Title: Pleurotus ostreatus PLEOSDRAFT_1054789 (40S ribosomal protein S17)

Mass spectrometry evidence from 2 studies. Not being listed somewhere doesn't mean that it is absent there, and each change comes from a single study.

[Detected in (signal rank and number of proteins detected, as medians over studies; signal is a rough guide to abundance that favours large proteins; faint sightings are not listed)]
• cultured cells  no. 54 of 3500 (2 studies, 43 to 64)

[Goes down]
• Pleurotus ostreatus mycelium grown in submerged culture; xylose only vs glucose only as carbon source: 1.9× (n=2)
• Pleurotus ostreatus mycelium grown in submerged culture; 30% glucose/70% xylose vs glucose only as carbon source: 1.8× (n=2)